**ctp Dynein light chain 1, cytoplasmic, Drosophila melanogaster**

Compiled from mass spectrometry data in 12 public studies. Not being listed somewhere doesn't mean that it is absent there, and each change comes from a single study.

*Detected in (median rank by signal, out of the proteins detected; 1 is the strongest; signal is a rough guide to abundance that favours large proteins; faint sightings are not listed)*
prepupa | no. 600 of 6900 (1 study)
whole body | no. 670 of 4900 (2 studies, 630 to 700)
male accessory gland | no. 580 of 1600 (1 study)
midgut | no. 640 of 1400 (1 study)
flight muscle | no. 910 of 2200 (1 study)
female reproductive tract | no. 790 of 1700 (1 study)
S2R+ cells | no. 1700 of 4200 (1 study)

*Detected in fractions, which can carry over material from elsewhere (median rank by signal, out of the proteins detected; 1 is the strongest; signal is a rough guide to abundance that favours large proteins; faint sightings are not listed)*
embryo, nuclear matrix | no. 180 of 1300 (1 study)
brain, mitochondria | no. 370 of 2000 (1 study)

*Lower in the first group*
dissected guts of adult female Drosophila melanogaster | P. entomophila infection (16 h) vs uninfected | 1.7× (n=5)
Drosophila S2R+ cells | Fl(2)d knockdown vs lacZ control knockdown | 1.9× (n=4)

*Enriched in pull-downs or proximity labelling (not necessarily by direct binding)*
anti-protein A pull-downs from cryo-milled Drosophila melanogaster embryos | NTAP-Ph pull-down vs mock pull-down | 3.5× (n=3)
anti-HA pull-downs from Drosophila melanogaster | Panx-HA pull-down vs untagged control | 81× (n=2)
anti-HA pull-downs from Drosophila melanogaster | Nxf2-HA pull-down vs untagged control | 63× (n=2)